Title: VIT_15s0021g00500, Malic enzyme, Vitis vinifera [D7SM51]

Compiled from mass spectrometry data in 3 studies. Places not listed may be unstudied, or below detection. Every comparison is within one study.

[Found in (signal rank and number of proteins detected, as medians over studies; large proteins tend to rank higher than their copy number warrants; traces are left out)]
- berry skin	no. 200 of 1000 (1 study)
- berry skin (Vitis vinifera with Vitis berlandieri with Vitis riparia)	no. 220 of 1000 (1 study)
- leaf (Vitis vinifera with Grapevine red blotch virus)	no. 430 of 3000 (1 study)
- young leaf	no. 420 of 2400 (1 study)
- leaf	no. 460 of 2900 (1 study)
- leaf petiole (Vitis vinifera with Grapevine red blotch virus)	no. 550 of 4000 (1 study)
- young leaf (Vitis vinifera with Grapevine red blotch virus)	no. 440 of 2400 (1 study)
- leaf petiole	no. 620 of 3900 (1 study)
- berry skin (Vitis vinifera with Vitis labrusca)	no. 290 of 820 (1 study)

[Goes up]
- post-veraison vs pre-veraison, in berry mesocarp of Niagara Rosada grapevine: 2.2-fold (n=3)